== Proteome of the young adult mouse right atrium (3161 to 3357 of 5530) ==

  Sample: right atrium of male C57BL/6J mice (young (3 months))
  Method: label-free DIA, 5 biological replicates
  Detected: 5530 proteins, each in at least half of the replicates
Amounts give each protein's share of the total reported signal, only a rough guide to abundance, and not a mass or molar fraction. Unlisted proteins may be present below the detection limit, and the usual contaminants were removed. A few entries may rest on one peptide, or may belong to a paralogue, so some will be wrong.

Pon3: 9.5 ppm; Vps11: 9.5 ppm; Farp1: 9.5 ppm; Abcb6: 9.5 ppm; Papss2: 9.5 ppm; Cwc15: 9.5 ppm; Tmem19: 9.5 ppm; Usp13: 9.5 ppm; Sec31b: 9.5 ppm; Lemd3: 9.5 ppm; Selenoo: 9.5 ppm; Rsl1d1: 9.5 ppm; Ablim3: 9.5 ppm; Osbpl8: 9.5 ppm; Dkc1: 9.5 ppm; Vps26b: 9.5 ppm; Slc4a3: 9.4 ppm; Ccdc43: 9.4 ppm; Anapc2: 9.4 ppm; Ebp: 9.4 ppm; Lsm8: 9.4 ppm; Gstm7: 9.4 ppm; Serpine2: 9.4 ppm; Ssu72: 9.4 ppm; Puf60: 9.4 ppm.
Scamp3: 9.4 ppm; Tmem50b: 9.4 ppm; Afap1l1: 9.4 ppm; Lonp2: 9.4 ppm; Lancl2: 9.4 ppm; Zc2hc1a: 9.4 ppm; Ptprc: 9.4 ppm; Esrrb: 9.4 ppm; Slc25a40: 9.4 ppm; Trmt2a: 9.4 ppm; Vps13a: 9.4 ppm; Scin: 9.3 ppm; Rab27b: 9.3 ppm; Dis3: 9.3 ppm; Safb2: 9.3 ppm; Ephb4: 9.3 ppm; Gabpa: 9.3 ppm, found in 4 of 5; Eps8: 9.3 ppm; Nudt16: 9.3 ppm; Apoa4: 9.3 ppm; Gbp7: 9.3 ppm; Cggbp1: 9.3 ppm; Mtatp6: 9.3 ppm; Mrpl34: 9.3 ppm; Rab32: 9.3 ppm.
Rasa3: 9.2 ppm; Fem1aa: 9.2 ppm; Atl1: 9.2 ppm; Lgals8: 9.2 ppm; Igfbp5: 9.2 ppm; Gtf3c6: 9.2 ppm, found in 4 of 5; Copz2: 9.2 ppm; Ube3c: 9.2 ppm; Plekhm2: 9.2 ppm; Tor1b: 9.2 ppm; Ctc1: 9.2 ppm, found in 4 of 5; Hspb2: 9.2 ppm; Sart1: 9.2 ppm; Mrps24: 9.2 ppm, found in 4 of 5; Ccdc93: 9.1 ppm; Ccdc167: 9.1 ppm; Tmtc3: 9.1 ppm; Gtpbp8: 9.1 ppm; Gclm: 9.1 ppm, found in 4 of 5; Nfkb1: 9.1 ppm; Homer1: 9.1 ppm; Tap1: 9.1 ppm; Cend1: 9.1 ppm; Ilkap: 9.1 ppm; Cnot1: 9.1 ppm.
Pigu: 9.1 ppm; Triobp: 9 ppm; Art4: 9 ppm; Dpysl5: 9 ppm; Mul1: 9 ppm; Pigt: 9 ppm; Bcap29: 9 ppm; Rsrc2: 9 ppm; Eef1e1: 9 ppm; Pitpnc1: 9 ppm; Rmc1: 9 ppm; Mbnl2: 9 ppm; Smarca4: 9 ppm; Plekha2: 9 ppm; Pycr3: 9 ppm; Src: 8.9 ppm, found in 4 of 5; Jak1: 8.9 ppm; Rab4a: 8.9 ppm; Zw10: 8.9 ppm; Trappc3: 8.9 ppm; Gng2: 8.9 ppm; Washc5: 8.9 ppm; Lztfl1: 8.9 ppm; Hmgcs1: 8.9 ppm; TCAIM: 8.9 ppm.
Tor1aip1: 8.9 ppm; Insr: 8.9 ppm; Pds5b: 8.9 ppm; Lrrfip2: 8.8 ppm, found in 3 of 5; Tspan2: 8.8 ppm; Nup214: 8.8 ppm; Spcs3: 8.8 ppm; Tbc1d24: 8.8 ppm; Alx4: 8.8 ppm; Ddx42: 8.8 ppm; Pelo: 8.8 ppm; Gnb4: 8.8 ppm; Cnst: 8.8 ppm; Alpk3: 8.8 ppm; Snap47: 8.8 ppm; Thoc2: 8.8 ppm; Snrnp27: 8.8 ppm; Tom1l2: 8.8 ppm; H2-Ab1: 8.8 ppm; Spag7: 8.8 ppm; Epha4: 8.7 ppm; Prrc2a: 8.7 ppm; Dnajc15: 8.7 ppm; Yme1l1: 8.7 ppm; Aox1: 8.7 ppm.
Irgq: 8.7 ppm, found in 4 of 5; Hbs1l: 8.7 ppm; Uncharacterized protein C1orf198 homolog (Q8C3W1): 8.7 ppm; Ddah2: 8.7 ppm; Arfgef2: 8.7 ppm; Wdr48: 8.7 ppm; Me2: 8.7 ppm; Stx5: 8.7 ppm; Acap2: 8.7 ppm; Fip1l1: 8.7 ppm; Fmnl1: 8.7 ppm; Nol3: 8.7 ppm; A1bg: 8.7 ppm; Btnl9: 8.7 ppm; Cdk11b: 8.6 ppm; Prkd2: 8.6 ppm; Ccdc124: 8.6 ppm; Lyrm2: 8.6 ppm, found in 4 of 5; Pet100: 8.6 ppm; Cpb2: 8.6 ppm; Trappc12: 8.6 ppm; Txlna: 8.6 ppm; Mto1: 8.6 ppm; Ppp2r2d: 8.6 ppm; Adamtsl4: 8.6 ppm.
Timp3: 8.6 ppm; Timm10: 8.6 ppm; Cog7: 8.6 ppm; Pak3: 8.6 ppm; Pum1: 8.6 ppm; Sp100: 8.6 ppm; Fam20b: 8.6 ppm; Copz1: 8.6 ppm; Pex10: 8.6 ppm; Sacs: 8.6 ppm; Sdhaf1: 8.6 ppm; Gripap1: 8.6 ppm; Grb2: 8.6 ppm; Washc1: 8.6 ppm; Pacs1: 8.6 ppm; Mrc2: 8.6 ppm; Agfg2: 8.6 ppm; Prpf38a: 8.5 ppm; Smchd1: 8.5 ppm; Slc25a29: 8.5 ppm; Rab28: 8.5 ppm; Ufsp2: 8.5 ppm; Snrpb2: 8.5 ppm; Osgepl1: 8.5 ppm; Srp14: 8.5 ppm.
Paip1: 8.5 ppm; Ppih: 8.5 ppm; Scamp5: 8.5 ppm; Igtp: 8.5 ppm; Tbx20: 8.5 ppm; Kpna4: 8.5 ppm; Rel: 8.5 ppm; Pi4k2a: 8.5 ppm; Pcm1: 8.4 ppm; Cc2d1b: 8.4 ppm; Ipo4: 8.4 ppm; Ube4a: 8.4 ppm; Naa25: 8.4 ppm; Ap4s1: 8.4 ppm; Ccser2: 8.4 ppm, found in 4 of 5; Git1: 8.4 ppm; Clcc1: 8.4 ppm; Larp4b: 8.4 ppm; Itgb1bp2: 8.4 ppm; Prkacb: 8.4 ppm; Ntn1: 8.4 ppm, found in 4 of 5; Gmds: 8.4 ppm.